== Rho-related GTP-binding protein RhoC (RHOC) in Salmo salar ==

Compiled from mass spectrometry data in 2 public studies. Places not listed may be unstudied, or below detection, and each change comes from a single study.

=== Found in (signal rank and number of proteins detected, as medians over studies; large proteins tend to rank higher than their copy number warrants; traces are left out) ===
  medulla oblongata: #560 of 9100 (1 study)
  optic tectum: #760 of 9400 (1 study)
  telencephalon: #850 of 9700 (1 study)
  skin mucus: #260 of 860 (1 study)
  cerebellum: #900 of 9300 (1 study)
  pituitary gland: #960 of 9400 (1 study)